## ARB2A – Family with sequence similarity 172 member A, Equus caballus [F7CUH0]

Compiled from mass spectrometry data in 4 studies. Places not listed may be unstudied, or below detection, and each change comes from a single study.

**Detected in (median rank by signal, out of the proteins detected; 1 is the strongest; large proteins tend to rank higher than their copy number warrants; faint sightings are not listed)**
• superficial digital flexor tendon: rank 1100 of 4600 (1 study)
• common digital extensor tendon: rank 1100 of 3800 (1 study)
• deep digital flexor tendon: rank 1200 of 3900 (1 study)
• endometrium: rank 930 of 2000 (1 study)
• myofibroblasts: rank 1800 of 3200 (1 study)
• articular cartilage: rank 1900 of 3000 (1 study)